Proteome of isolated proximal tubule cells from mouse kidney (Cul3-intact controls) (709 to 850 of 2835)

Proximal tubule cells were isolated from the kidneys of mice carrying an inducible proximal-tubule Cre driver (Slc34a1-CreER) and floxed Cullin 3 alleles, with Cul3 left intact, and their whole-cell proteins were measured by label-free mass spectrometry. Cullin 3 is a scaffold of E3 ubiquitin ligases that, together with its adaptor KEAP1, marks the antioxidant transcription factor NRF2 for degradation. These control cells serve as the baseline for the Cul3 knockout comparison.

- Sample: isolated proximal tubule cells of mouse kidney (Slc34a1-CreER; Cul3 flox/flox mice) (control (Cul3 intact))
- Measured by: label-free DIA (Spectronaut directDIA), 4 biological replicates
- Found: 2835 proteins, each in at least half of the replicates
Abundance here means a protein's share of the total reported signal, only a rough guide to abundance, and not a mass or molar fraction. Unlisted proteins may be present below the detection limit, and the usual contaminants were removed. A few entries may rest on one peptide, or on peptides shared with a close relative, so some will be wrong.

Gene,Description,Share (%)
Dnm2,Dynamin-2,0.021
Rhot1,Mitochondrial Rho GTPase 1,0.021
Sfpq,"Splicing factor, proline- and glutamine-rich",0.021
Fis1,Mitochondrial fission 1 protein,0.021
Ca12,Carbonic anhydrase 12,0.021
Anxa4,Annexin A4,0.021
Slc25a12,"Electrogenic aspartate/glutamate antiporter SLC25A12, mitochondrial",0.021
Atp6ap1,V-type proton ATPase subunit S1,0.021
Akr1b1,Aldo-keto reductase family 1 member B1,0.021
Abcd3,ATP-binding cassette sub-family D member 3,0.021
Acox3,Peroxisomal acyl-coenzyme A oxidase 3,0.021
Acox2,Peroxisomal acyl-coenzyme A oxidase 2,0.021
Snx3,Sorting nexin-3,0.021
Mettl7a1,Methyltransf_11 domain-containing protein,0.021
Rps2,Small ribosomal subunit protein uS5,0.021
Rab18,Ras-related protein Rab-18,0.02
Pbld2,Phenazine biosynthesis-like domain-containing protein 2,0.02
Col4a2,Collagen alpha-2(IV) chain,0.02
Fah,Fumarylacetoacetase,0.02
Ddx17,Probable ATP-dependent RNA helicase DDX17,0.02
Tgm2,Protein-glutamine gamma-glutamyltransferase 2,0.02
Tspan8,Tetraspanin-8,0.02
Ugt1a7,UDP-glucuronosyltransferase 1A7,0.02
Bckdha,"2-oxoisovalerate dehydrogenase subunit alpha, mitochondrial",0.02
Cpox,"Oxygen-dependent coproporphyrinogen-III oxidase, mitochondrial",0.02
Commd9,COMM domain-containing protein 9,0.02
Eef1g,Elongation factor 1-gamma,0.02
Adh1,Alcohol dehydrogenase 1,0.02
Tmigd1,Transmembrane and immunoglobulin domain-containing protein 1,0.02
Mrpl44,Large ribosomal subunit protein mL44,0.02
Uqcr11,Cytochrome b-c1 complex subunit 10,0.02
Pms2,Mismatch repair endonuclease PMS2,0.02
Timm8a1,Mitochondrial import inner membrane translocase subunit Tim8 A,0.02
Rplp0,Large ribosomal subunit protein uL10,0.019
Prkcsh,Glucosidase 2 subunit beta,0.019
Cltrn,Collectrin,0.019
Sacm1l,Phosphatidylinositol-3-phosphatase SAC1,0.019
Cisd2,CDGSH iron-sulfur domain-containing protein 2,0.019
Fhit,Bis(5'-adenosyl)-triphosphatase,0.019
Aldh1l1,Cytosolic 10-formyltetrahydrofolate dehydrogenase,0.019
Vcl,Vinculin,0.019
Cmc1,COX assembly mitochondrial protein homolog,0.019
Prxl2a,Peroxiredoxin-like 2A,0.019
Atox1,Copper transport protein ATOX1,0.019
Scgb1a1,Uteroglobin,0.019
Fam136a,Protein FAM136A,0.019
Tln1,Talin-1,0.019
Canx,Calnexin,0.019
Snap23,Synaptosomal-associated protein 23,0.019
Fkbp2,Peptidyl-prolyl cis-trans isomerase FKBP2,0.019
Nfu1,"NFU1 iron-sulfur cluster scaffold homolog, mitochondrial",0.019
Ssr1,Translocon-associated protein subunit alpha,0.019
Gnai2,Guanine nucleotide-binding protein G(i) subunit alpha-2,0.019
Gnai3,Guanine nucleotide-binding protein G(i) subunit alpha-3,0.019
Pon1,Serum paraoxonase/arylesterase 1,0.019
Rpl5,Large ribosomal subunit protein uL18,0.019
Cct8,T-complex protein 1 subunit theta,0.019
Calu,Calumenin,0.019
Vcp,Transitional endoplasmic reticulum ATPase,0.019
Tpm3-rs7,"Tropomyosin 3, related sequence 7",0.019
Rbp4,Retinol-binding protein 4,0.019
Cndp2,Cytosolic non-specific dipeptidase,0.018
Numa1,Nuclear mitotic apparatus protein 1,0.018
Pck1,"Phosphoenolpyruvate carboxykinase, cytosolic [GTP]",0.018
Tagln2,Transgelin-2,0.018
Ctnna1,Catenin alpha-1,0.018
Uqcc3,Ubiquinol-cytochrome-c reductase complex assembly factor 3,0.018
Timm9,Mitochondrial import inner membrane translocase subunit Tim9,0.018
Rbmxl1,"RNA binding motif protein, X-linked-like-1",0.018
Neu1,Sialidase-1,0.018
Arpc5,Actin-related protein 2/3 complex subunit 5,0.018
Lin7a,Protein lin-7 homolog A,0.018
Tns1,Tensin-1,0.018
Pex5,Peroxisomal targeting signal 1 receptor,0.018
Spta1,"Spectrin alpha chain, erythrocytic 1",0.018
Suox,"Sulfite oxidase, mitochondrial",0.018
Chordc1,Cysteine and histidine-rich domain-containing protein 1,0.018
Myh11,Myosin-11,0.018
Fam162a,Protein FAM162A,0.018
Ran,GTP-binding nuclear protein Ran,0.018
Apoa2,Apolipoprotein A-II,0.018
Pter,N-acetyltaurine hydrolase,0.018
Lmnb2,Lamin-B2,0.018
Plxnb2,Plexin-B2,0.018
Ctnnb1,Catenin beta-1,0.018
Nucb1,Nucleobindin-1,0.018
Ctsb,Cathepsin B,0.018
Ehd1,EH domain-containing protein 1,0.018
Rpl10a,Large ribosomal subunit protein uL1,0.018
Acad10,Acyl-CoA dehydrogenase family member 10,0.018
Lbr,Delta(14)-sterol reductase LBR,0.018
Cd36,Platelet glycoprotein 4,0.018
Iah1,Isoamyl acetate-hydrolyzing esterase 1 homolog,0.018
Rps14,Small ribosomal subunit protein uS11,0.018
Ctsa,Lysosomal protective protein,0.018
Rplp1,Large ribosomal subunit protein P1,0.018
Chchd2,Coiled-coil-helix-coiled-coil-helix domain-containing protein 2,0.018
Myh10,Myosin-10,0.018
Ptgr3,Prostaglandin reductase-3,0.018
Rab1b,Ras-related protein Rab-1B,0.018
Tsfm,"Elongation factor Ts, mitochondrial",0.017
Ank2,Ankyrin-2,0.017
Rps7,Small ribosomal subunit protein eS7,0.017
Lrrc59,Leucine-rich repeat-containing protein 59,0.017
Rab14,Ras-related protein Rab-14,0.017
Serpind1,Heparin cofactor 2,0.017
Comt,Catechol O-methyltransferase,0.017
Gnpda1,Glucosamine-6-phosphate deaminase 1,0.017
Akr1c19,Aldo_ket_red domain-containing protein,0.017
Cox7a1,"Cytochrome c oxidase subunit 7A1, mitochondrial",0.017
Rnh1,Ribonuclease inhibitor,0.017
Romo1,Reactive oxygen species modulator 1,0.017
Lin7c,Protein lin-7 homolog C,0.017
Skp1,S-phase kinase-associated protein 1,0.017
Mrps23,Small ribosomal subunit protein mS23,0.017
Rps20,Small ribosomal subunit protein uS10,0.017
Chchd4,Mitochondrial intermembrane space import and assembly protein 40,0.017
Actr1a,Alpha-centractin,0.017
Ddt,D-dopachrome decarboxylase,0.017
Mthfd1,"C-1-tetrahydrofolate synthase, cytoplasmic",0.017
Sdr39u1,Epimerase family protein SDR39U1,0.017
Hnrnpl,Heterogeneous nuclear ribonucleoprotein L,0.017
Lyrm4,LYR motif-containing protein 4,0.017
Prodh2,Hydroxyproline dehydrogenase,0.017
Npc2,NPC intracellular cholesterol transporter 2,0.017
Sephs2,"Selenide, water dikinase 2",0.017
Psma4,Proteasome subunit alpha type-4,0.017
Flnb,Filamin-B,0.017
Rps15a,Small ribosomal subunit protein uS8,0.017
Timm10,Mitochondrial import inner membrane translocase subunit Tim10,0.017
Pls3,Plastin-3,0.017
Myl12b,Myosin regulatory light chain 12B,0.017
Hras,GTPase HRas,0.017
Eif4a1,Eukaryotic initiation factor 4A-I,0.016
Mettl26,Methyltransferase-like 26,0.016
Snrnp70,U1 small nuclear ribonucleoprotein 70 kDa,0.016
Man2b1,Lysosomal alpha-mannosidase,0.016
Arf3,ADP-ribosylation factor 3,0.016
Rps27l,Small ribosomal subunit protein eS27-like,0.016
Vat1,Synaptic vesicle membrane protein VAT-1 homolog,0.016
Itgb3,Integrin beta-3,0.016
Rhoa,Transforming protein RhoA,0.016